## BCKDHA – 2-oxoisovalerate dehydrogenase subunit alpha, mitochondrial in Bos taurus

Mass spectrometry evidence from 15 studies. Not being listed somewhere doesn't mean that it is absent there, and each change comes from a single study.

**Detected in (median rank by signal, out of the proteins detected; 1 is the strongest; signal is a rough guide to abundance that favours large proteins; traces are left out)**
- kidney: rank 500 of 5200 (1 study)
- rumen epithelium: rank 500 of 3000 (1 study)
- granulosa cells: rank 620 of 4100 (1 study)
- liver: rank 280 of 720 (1 study)
- endometrial epithelial cells: rank 540 of 1700 (1 study)
- arcuate nucleus: rank 910 of 4300 (1 study)
- anterior pituitary: rank 1100 of 3800 (1 study)
- testis: rank 1400 of 4400 (1 study)
- submandibular gland: rank 1300 of 3100 (1 study)
- embryo: rank 1000 of 1700 (1 study)
- 4-6 cell embryo: rank 1100 of 1600 (1 study)
- myoblasts: rank 2200 of 4800 (1 study)
- MDBK cells: rank 1900 of 3100 (1 study)
- MDBK cells (Bos taurus with Caprine alphaherpesvirus 1): rank 2000 of 3100 (1 study)

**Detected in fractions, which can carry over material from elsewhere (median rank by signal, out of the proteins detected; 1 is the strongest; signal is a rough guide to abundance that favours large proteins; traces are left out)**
- heart, mitochondria: rank 280 of 3500 (1 study)

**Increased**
- conventional differentiation medium vs undifferentiated myoblasts in myoblast medium — primary bovine myoblast lines derived from skeletal muscle and expanded in culture — 1.7× (n=2)

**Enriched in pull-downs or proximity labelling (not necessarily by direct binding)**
- anti-PA200 pull-down vs OX8 control antibody pull-down — immunoprecipitates from bovine testis — 2.3× (n=4)